CG7872, DnaJ homolog subfamily C member 25 homolog, Drosophila melanogaster

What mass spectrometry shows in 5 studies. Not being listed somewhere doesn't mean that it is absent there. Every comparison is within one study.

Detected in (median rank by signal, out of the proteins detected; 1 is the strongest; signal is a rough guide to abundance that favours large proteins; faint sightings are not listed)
• testis	no. 2000 of 5700 (1 study)
• larva	no. 2600 of 5000 (1 study)
• prepupa	no. 3600 of 6900 (1 study)

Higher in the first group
• Drosophila S2R+ cells | Fl(2)d knockdown vs lacZ control knockdown | 2.4× (n=4)

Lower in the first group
• dissected guts of adult male Drosophila melanogaster | P. entomophila infection (16 h) vs uninfected | 1.7× (n=5)
• dissected guts of adult female Drosophila melanogaster | P. entomophila infection (16 h) vs uninfected | 1.7× (n=5)

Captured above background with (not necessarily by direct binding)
• anti-FLAG pull-downs from Drosophila melanogaster OSCs expressing Shu-FLAG vs anti-FLAG pull-downs from Drosophila melanogaster OSCs expressing luciferase-FLAG | Shu-FLAG pull-down vs luciferase-FLAG pull-down | 2.5× (n=3)